**Fkbpl (FK506-binding protein-like) in Rattus norvegicus**

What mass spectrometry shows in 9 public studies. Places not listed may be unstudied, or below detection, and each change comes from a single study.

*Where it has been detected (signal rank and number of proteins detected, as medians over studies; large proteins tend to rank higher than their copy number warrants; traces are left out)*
- spermatids	rank 570 of 4200 (1 study)
- spermatocytes	rank 690 of 4300 (1 study)
- spinal cord	rank 2500 of 6000 (2 studies, 1600 to 3400)
- medial amygdala	rank 2500 of 4500 (1 study)
- cultured neuronal cells	rank 3200 of 6300 (1 study)
- hippocampus	rank 4700 of 8000 (3 studies, 1500 to 5300)
- INS-1E cells	rank 6800 of 10000 (1 study)

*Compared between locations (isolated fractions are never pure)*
- cytoplasm vs total lysate, in Rattus norvegicus INS-1E cells: 2.5× higher (n=3)